# YP_874476.1, 50S ribosomal protein L13 (chloroplast) in Phaeodactylum tricornutum

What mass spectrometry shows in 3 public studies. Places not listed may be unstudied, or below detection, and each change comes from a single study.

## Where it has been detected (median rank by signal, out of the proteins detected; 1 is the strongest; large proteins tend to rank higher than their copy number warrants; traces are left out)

• cultured cells (Phaeodactylum tricornutum with Marinobacter sp.) | no. 1200 of 4300 (1 study)
• cultured cells (Phaeodactylum tricornutum with Rhodophyticola sp.) | no. 1400 of 4600 (1 study)
• cultured cells | no. 1200 of 3800 (3 studies, 650 to 1700)